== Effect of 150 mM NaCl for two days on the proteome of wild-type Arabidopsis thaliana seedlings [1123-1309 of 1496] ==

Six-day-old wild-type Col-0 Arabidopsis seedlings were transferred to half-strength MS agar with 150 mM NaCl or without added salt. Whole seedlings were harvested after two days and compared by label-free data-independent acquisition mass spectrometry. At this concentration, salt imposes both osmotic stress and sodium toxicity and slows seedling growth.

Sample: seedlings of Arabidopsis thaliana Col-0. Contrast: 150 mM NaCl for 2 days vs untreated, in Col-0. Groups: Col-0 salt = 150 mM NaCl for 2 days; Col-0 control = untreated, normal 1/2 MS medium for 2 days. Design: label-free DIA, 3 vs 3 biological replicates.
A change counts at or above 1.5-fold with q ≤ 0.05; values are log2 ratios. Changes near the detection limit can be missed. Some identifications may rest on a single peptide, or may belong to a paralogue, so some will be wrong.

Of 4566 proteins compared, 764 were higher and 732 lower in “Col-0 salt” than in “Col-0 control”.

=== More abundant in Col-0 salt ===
Cinnamyl alcohol dehydrogenase 5 (CAD5): +0.9, 3/3 agree, q=0.006; AT3G47800.1: +0.9, 3/3 agree, q=0.002; Probable steroid-binding protein 3 (MP3): +0.9, 3/3 agree, q=0.005; Nudix hydrolase 7 (NUDT7): +0.9, 3/3 agree, q=0.009; Nodulin-related protein 2 (At1g13930): +0.9, 3/3 agree, q=0.03; F3F19.21 protein (At1g13190): +0.9, 3/3 agree, q=0.03; Uncharacterized protein At2g39795, mitochondrial (At2g39795): +0.9, 3/3 agree, q=0.03; AT1G78880.1: +0.9, 3/3 agree, q=0.04; Probable beta-1,3-galactosyltransferase 12 (B3GALT12): +0.8, 3/3 agree, q=0.05; Stress up-regulated Nod 19 protein (At5g61820): +0.8, 3/3 agree, q=0.03; Probable chalcone--flavanone isomerase 3 (CHI3): +0.8, 3/3 agree, q=0.01; Protein CLMP1 (CLMP1): +0.8, 3/3 agree, q=0.05; Flavone 3'-O-methyltransferase 1 (OMT1): +0.8, 3/3 agree, q=0.04; Large ribosomal subunit protein P1w (RPP1A): +0.8, 3/3 agree, q=0.04; Eukaryotic initiation factor 4A-2 (TIF4A-2): +0.8, 3/3 agree, q=0.03; Methyl-CpG-binding domain-containing protein 11 (MBD11): +0.8, 3/3 agree, q=0.02; Alpha/beta-Hydrolases superfamily protein (At2g32520): +0.8, 3/3 agree, q=0.002; 26S proteasome non-ATPase regulatory subunit 7 homolog A (RPN8A): +0.8, 3/3 agree, q=0.02; Protein SEH1 (SEH1): +0.8, 3/3 agree, q=0.03; 3-ketoacyl-CoA thiolase 2, peroxisomal (PED1): +0.8, 3/3 agree, q=0.01.
RNA-binding S4 domain-containing protein (At3g25470): +0.8, 3/3 agree, q=0.03; Alpha-xylosidase 1 (XYL1): +0.8, 3/3 agree, q=0.002; Prolyl 4-hydroxylase 2 (P4H2): +0.8, 3/3 agree, q=0.04; Subtilisin-like protease SBT1.4 (SBT1.4): +0.8, 3/3 agree, q=0.004; Mannose-1-phosphate guanylyltransferase 1 (CYT1): +0.8, 3/3 agree, q=0.008; Bet v I/Major latex protein domain-containing protein (At4g23670): +0.8, 3/3 agree, q=0.02; At5g38890 (At5g38890): +0.8, 3/3 agree, q=0.005; Monodehydroascorbate reductase 1, peroxisomal (MDAR1): +0.8, 3/3 agree, q=0.002; Trifunctional UDP-glucose 4,6-dehydratase/UDP-4-keto-6-deoxy-D-glucose 3,5-epimerase/UDP-4-keto-L-rhamnose-reductase RHM3 (RHM3): +0.8, 3/3 agree, q=0.02; L-lactate dehydrogenase (At4g17260): +0.8, 3/3 agree, q=0.02; 5-methyltetrahydropteroyltriglutamate--homocysteine methyltransferase 3, chloroplastic (MS3): +0.8, 3/3 agree, q=0.05; Flocculation protein (DUF1296) (At3g07660): +0.8, 3/3 agree, q=0.02; NAD(P)-binding Rossmann-fold superfamily protein (At3g20790): +0.8, 3/3 agree, q=0.008; Ras-related protein RABD1 (RABD1): +0.8, 3/3 agree, q=0.009; Adenylosuccinate lyase (At4g18440): +0.8, 3/3 agree, q=0.01; Alcohol dehydrogenase-like 4 (At1g64710): +0.8, 3/3 agree, q=0.03; DNA damage-repair/toleration protein DRT102 (DRT102): +0.8, 3/3 agree, q=0.02; Haloacid dehalogenase-like hydrolase domain-containing protein Sgpp (SGPP): +0.8, 3/3 agree, q=0.02; Heat shock 70 kDa protein BIP2 (BIP2): +0.8, 3/3 agree, q=0.002; PLAT domain-containing protein 1 (PLAT1): +0.8, 3/3 agree, q=0.007.
Polyadenylate-binding protein RBP45A (RBP45A): +0.8, 3/3 agree, q=0.02; Heat shock 70 kDa protein 9, mitochondrial (HSP70-9): +0.8, 3/3 agree, q=0.003; NADP-dependent alkenal double bond reductase P2 (P2): +0.8, 3/3 agree, q=0.03; Probable 2-oxoacid dependent dioxygenase (GSL-OH): +0.8, 3/3 agree, q=0.009; Beta-adaptin-like protein A (BETAA-AD): +0.8, 3/3 agree, q=0.02; Glutathione S-transferase U16 (GSTU16): +0.8, 3/3 agree, q=0.03; Small ribosomal subunit protein RACK1z (RACK1A): +0.8, 3/3 agree, q=0.01; EP1-like glycoprotein 4 (At1g78860): +0.8, 3/3 agree, q=0.008; At3g17770 (At3g17770): +0.8, 3/3 agree, q=0.01; Indole-3-acetic acid-amido synthetase GH3.10 (GH3.10): +0.8, 3/3 agree, q=0.02; Transmembrane 9 superfamily member 12 (TMN12): +0.8, 3/3 agree, q=0.04; 3-isopropylmalate dehydratase small subunit 3 (SSU3): +0.8, 3/3 agree, q=0.03; ATP-dependent Clp protease proteolytic subunit-related protein 2, chloroplastic (CLPR2): +0.8, 3/3 agree, q=0.02; AIG2-like protein B (AIG2LB): +0.8, 3/3 agree, q=0.01; UTP--glucose-1-phosphate uridylyltransferase 1 (UGP1): +0.8, 3/3 agree, q=0.004; Kinesin-like protein KIN-13B (KIN13B): +0.8, 3/3 agree, q=0.04; Beta-galactosidase 2 (BGAL2): +0.8, 3/3 agree, q=0.04; Uncharacterized protein At3g08030 (At3g08030): +0.8, 3/3 agree, q=0.03; Ubiquitin system component Cue protein (At1g27752): +0.8, 3/3 agree, q=0.01; Aldehyde dehydrogenase family 3 member H1 (ALDH3H1): +0.8, 3/3 agree, q=0.01.
Methionine S-methyltransferase (MMT1): +0.8, 3/3 agree, q=0.004; 6-phosphogluconate dehydrogenase, decarboxylating 2 (PGD2): +0.8, 3/3 agree, q=0.007; Succinate dehydrogenase subunit 6, mitochondrial (SDH6): +0.8, 3/3 agree, q=0.01; Enoyl-CoA hydratase 2, peroxisomal (ECH2): +0.8, 3/3 agree, q=0.05; Probable acyl-CoA dehydrogenase IBR3 (IBR3): +0.8, 3/3 agree, q=0.01; Calcium-transporting ATPase 4, endoplasmic reticulum-type (ECA4): +0.8, 3/3 agree, q=0.03; Nuclear pore complex protein NUP93A (NUP93A): +0.8, 3/3 agree, q=0.02; Alanine aminotransferase 2, mitochondrial (ALAAT2): +0.8, 3/3 agree, q=0.009; Probable uridine nucleosidase 2 (URH2): +0.8, 3/3 agree, q=0.02; V-type proton ATPase subunit a3 (VHA-a3): +0.8, 3/3 agree, q=0.02; Serine carboxypeptidase-like 29 (SCPL29): +0.8, 3/3 agree, q=0.02; N-acyl-aliphatic-L-amino acid amidohydrolase (At4g38220): +0.8, 3/3 agree, q=0.01; Bifunctional UDP-glucose 4-epimerase and UDP-xylose 4-epimerase 1 (UGE1): +0.7, 3/3 agree, q=0.04; AT4G00860.1: +0.7, 3/3 agree, q=0.03; Stress-response A/B barrel domain-containing protein UP3 (UP3): +0.7, 3/3 agree, q=0.005; Delta-1-pyrroline-5-carboxylate synthase B (P5CSB): +0.7, 3/3 agree, q=0.008; 3-hydroxyisobutyryl-CoA hydrolase 1 (CHY1): +0.7, 3/3 agree, q=0.02; 12-oxophytodienoate reductase 3 (OPR3): +0.7, 3/3 agree, q=0.004; Cysteine-rich repeat secretory protein 38 (CRRSP38): +0.7, 3/3 agree, q=0.03; S-adenosylmethionine synthase 4 (METK4): +0.7, 3/3 agree, q=0.01.
Enoyl reductase (ER) domain-containing protein (At4g21580): +0.7, 3/3 agree, q=0.006; Band 7 domain-containing protein (At4g27585): +0.7, 3/3 agree, q=0.02; Isocitrate dehydrogenase [NAD] catalytic subunit 5, mitochondrial (IDH5): +0.7, 3/3 agree, q=0.04; Long chain acyl-CoA synthetase 6, peroxisomal (LACS6): +0.7, 3/3 agree, q=0.01; Protein transport protein SEC24 A (SEC24A): +0.7, 3/3 agree, q=0.02; UDP-glucuronic acid decarboxylase 3 (UXS3): +0.7, 3/3 agree, q=0.02; WD repeat-containing protein 55 (WDR55): +0.7, 3/3 agree, q=0.05; Probable phosphoglucomutase, cytoplasmic 1 (At1g23190): +0.7, 3/3 agree, q=0.003; Prefoldin subunit 3 (PFD3): +0.7, 3/3 agree, q=0.03; UDP-arabinopyranose mutase 1 (RGP1): +0.7, 3/3 agree, q=0.002; Pectin acetylesterase 11 (PAE11): +0.7, 3/3 agree, q=0.02; MD-2-related lipid-recognition domain-containing protein (At5g23830): +0.7, 3/3 agree, q=0.01; Probable fructokinase-1 (At2g31390): +0.7, 3/3 agree, q=0.01.

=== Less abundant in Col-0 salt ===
Patellin-2 (PATL2): -0.9, 3/3 agree, q=0.002; UDP-N-acetylmuramoyl-L-alanyl-D-glutamate--2,6-diaminopimelate ligase MurE homolog, chloroplastic (MURE): -0.9, 3/3 agree, q=0.005; Chloroplast stem-loop binding protein of 41 kDa a, chloroplastic (CSP41A): -0.9, 3/3 agree, q=0.002; Uncharacterized protein (At5g42765): -0.9, 3/3 agree, q=0.004; Photosystem I assembly protein Ycf3 (ycf3): -0.9, 3/3 agree, q=0.007; AT5G57960.1: -0.9, 3/3 agree, q=0.009; Light-harvesting complex-like protein 3 isotype 2, chloroplastic (LIL3.2): -0.9, 3/3 agree, q=0.03; Pyridoxal kinase (PK): -0.9, 3/3 agree, q=0.004; Phosphoglycerate kinase 1, chloroplastic (PGK1): -0.9, 3/3 agree, q=0.001; Phosphorylase superfamily protein (At4g28940): -0.9, 2/2 agree, q=0.04; ATP-dependent zinc metalloprotease FTSH 12, chloroplastic (FTSH12): -0.9, 3/3 agree, q=0.01; Uncharacterized protein At5g24690 (At5g24690): -0.9, 3/3 agree, q=0.01; Heavy metal-associated isoprenylated plant protein 39 (HIPP39): -0.9, 3/3 agree, q=0.04; Peptidase A1 domain-containing protein (At5g07030): -0.9, 3/3 agree, q=0.02; Cytochrome P450 83A1 (CYP83A1): -0.9, 3/3 agree, q=0.02; AT4G12320.1: -0.9, 3/3 agree, q=0.009; AT2G45730.1: -0.9, 2/2 agree, q=0.03; Chloroplastic import inner membrane translocase subunit HP30-2 (HP30-2): -0.8, 3/3 agree, q=0.02.
GDSL esterase/lipase At3g48460 (At3g48460): -0.8, 3/3 agree, q=0.04; ADP-ribosylation factor-like protein 8d (ARL8D): -0.8, 3/3 agree, q=0.04; PHD finger protein ALFIN-LIKE 4 (AL4): -0.8, 3/3 agree, q=0.009; Cytochrome b-c1 complex subunit 7-1, mitochondrial (QCR7-1): -0.8, 3/3 agree, q=0.004; Threonine dehydratase biosynthetic, chloroplastic (OMR1): -0.8, 3/3 agree, q=0.03; Probable plastid-lipid-associated protein 13, chloroplastic (PAP13): -0.8, 3/3 agree, q=0.008; ATP synthase subunit delta, chloroplastic (ATPD): -0.8, 3/3 agree, q=0.01; Cytosolic sulfotransferase 18 (SOT18): -0.8, 3/3 agree, q=0.03; Cytochrome b559 subunit beta (psbF): -0.8, 3/3 agree, q=0.03; Porphobilinogen deaminase, chloroplastic (HEMC): -0.8, 3/3 agree, q=0.002; AT1G70200.1: -0.8, 2/2 agree, q=0.02; AT5G17270.1: -0.8, 3/3 agree, q=0.05; Regulator of chromosome condensation (RCC1) family protein (At5g11580): -0.8, 3/3 agree, q=0.05; Kunitz trypsin inhibitor 5 (KTI5): -0.8, 3/3 agree, q=0.003; 3-isopropylmalate dehydratase large subunit, chloroplastic (IIL1): -0.8, 3/3 agree, q=0.003; Protein TIC 40, chloroplastic (TIC40): -0.8, 3/3 agree, q=0.004; S-sulfo-L-cysteine synthase (O-acetyl-L-serine-dependent), chloroplastic (CS26): -0.8, 3/3 agree, q=0.01; Alpha-L-arabinofuranosidase 1 (ASD1): -0.8, 3/3 agree, q=0.02.
Large ribosomal subunit protein uL10y (RPP0B): -0.8, 3/3 agree, q=0.03; AT5G05520.1: -0.8, 3/3 agree, q=0.02; 4-hydroxy-3-methylbut-2-enyl diphosphate reductase, chloroplastic (ISPH): -0.8, 3/3 agree, q=0.009; Glutamine synthetase, chloroplastic/mitochondrial (GLN2): -0.8, 3/3 agree, q=0.002; Protochlorophyllide reductase B, chloroplastic (PORB): -0.8, 3/3 agree, q=0.003; Protein RETICULATA-RELATED 4, chloroplastic (RER4): -0.8, 3/3 agree, q=0.03; Pyruvate dehydrogenase E1 component subunit beta-2, chloroplastic (PDH-E1 BETA): -0.8, 3/3 agree, q=0.04; Glucose-1-phosphate adenylyltransferase large subunit 1, chloroplastic (ADG2): -0.8, 3/3 agree, q=0.003; Ferredoxin--NADP reductase, leaf isozyme 1, chloroplastic (LFNR1): -0.8, 3/3 agree, q=0.006; Photosystem I assembly factor PSA3, chloroplastic (PSA3): -0.8, 3/3 agree, q=0.004; Probable pectinesterase/pectinesterase inhibitor 51 (PME51): -0.8, 3/3 agree, q=0.04; Uridylate kinase PUMPKIN, chloroplastic (PUMPKIN): -0.8, 3/3 agree, q=0.01; AT3G53030.1: -0.8, 2/2 agree, q=0.05; Protoporphyrinogen oxidase 1, chloroplastic (PPOX1): -0.8, 3/3 agree, q=0.003; Glutathione S-transferase L2, chloroplastic (GSTL2): -0.8, 3/3 agree, q=0.005; Probable aquaporin PIP2-4 (PIP2-4): -0.8, 3/3 agree, q=0.008; Signal recognition particle subunit SRP54, chloroplastic (FFC): -0.8, 3/3 agree, q=0.004; Magnesium-protoporphyrin IX monomethyl ester [oxidative] cyclase, chloroplastic (CRD1): -0.8, 3/3 agree, q=0.03.
Protein PLASTID TRANSCRIPTIONALLY ACTIVE 14 (PTAC14): -0.8, 3/3 agree, q=0.03; Trigger factor-like protein TIG, Chloroplastic (TIG): -0.8, 3/3 agree, q=0.003; Protein PHYLLO, chloroplastic (PHYLLO): -0.8, 3/3 agree, q=0.004; Photosystem I reaction center subunit XI, chloroplastic (PSAL): -0.8, 3/3 agree, q=0.008; Glutamyl-tRNA(Gln) amidotransferase subunit B, chloroplastic/mitochondrial (GATB): -0.8, 3/3 agree, q=0.007; Glutamyl-tRNA(Gln) amidotransferase subunit A, chloroplastic/mitochondrial (GATA): -0.8, 3/3 agree, q=0.003; Peptidyl-prolyl cis-trans isomerase CYP26-2, chloroplastic (CYP26-2): -0.8, 3/3 agree, q=0.004; ATP synthase subunit alpha, chloroplastic (atpA): -0.8, 3/3 agree, q=0.001; AT5G08060.1: -0.8, 3/3 agree, q=0.03; Alpha/beta hydrolase family protein (At1g15060): -0.8, 3/3 agree, q=0.02; Uncharacterized protein (At3g57990): -0.8, 3/3 agree, q=0.03; Acyl-CoA-binding domain-containing protein 6 (ACBP6): -0.8, 3/3 agree, q=0.02; At5g15880 (At5g15880): -0.8, 3/3 agree, q=0.04; Glutathione S-transferase DHAR3, chloroplastic (DHAR3): -0.8, 3/3 agree, q=0.004; Glyoxylate/succinic semialdehyde reductase 2, chloroplastic (GLYR2): -0.8, 3/3 agree, q=0.02; (thale cress) hypothetical protein (At1g27090): -0.8, 3/3 agree, q=0.01; U2 small nuclear ribonucleoprotein B'' (U2B''): -0.8, 3/3 agree, q=0.01; Acetolactate synthase small subunit 1, chloroplastic (AHASS1): -0.8, 3/3 agree, q=0.02.
NAD(P)H-quinone oxidoreductase subunit K, chloroplastic (ndhK): -0.8, 3/3 agree, q=0.01; Thioredoxin M1, chloroplastic (At1g03680): -0.8, 3/3 agree, q=0.02; Protein translocase subunit SECA1, chloroplastic (SECA1): -0.8, 3/3 agree, q=0.02; Large ribosomal subunit protein uL11z (RPL12A): -0.8, 3/3 agree, q=0.03; 6-phosphogluconate dehydrogenase, decarboxylating 3, chloroplastic (PGD3): -0.8, 3/3 agree, q=0.006; Thylakoid lumenal 15.0 kDa protein 2, chloroplastic (At5g52970): -0.8, 3/3 agree, q=0.009; Fructose-1,6-bisphosphatase 1, chloroplastic (CFBP1): -0.8, 3/3 agree, q=0.03; Small ribosomal subunit protein eS4z (RPS4A): -0.8, 3/3 agree, q=0.002; RGS1-HXK1-interacting protein 1 (RHIP1): -0.8, 3/3 agree, q=0.01; Photosystem I reaction center subunit IV A, chloroplastic (PSAE1): -0.8, 3/3 agree, q=0.007; Uncharacterized protein (At3g63050): -0.8, 3/3 agree, q=0.05; Uncharacterized protein At5g48480 (At5g48480): -0.8, 3/3 agree, q=0.005; Cytochrome P450 71B7 (CYP71B7): -0.8, 3/3 agree, q=0.01; Uncharacterized oxidoreductase At1g06690, chloroplastic (At1g06690): -0.8, 3/3 agree, q=0.03; Leucine-rich repeat extensin-like protein 3 (LRX3): -0.8, 3/3 agree, q=0.01; AT3g24190/MUJ8_17 (At3g24190): -0.8, 3/3 agree, q=0.02; NAD(P)-binding domain-containing protein (At4g31530): -0.8, 3/3 agree, q=0.01; Syntaxin-52 (SYP52): -0.8, 3/3 agree, q=0.03.
Translocase of chloroplast 132, chloroplastic (TOC132): -0.8, 3/3 agree, q=0.02; Small ribosomal subunit protein uS17z (RPS11A): -0.8, 3/3 agree, q=0.007; Chaperone protein ClpC2, chloroplastic (CLPC2): -0.7, 3/3 agree, q=0.002; Probable plastid-lipid-associated protein 3, chloroplastic (PAP3): -0.7, 3/3 agree, q=0.008.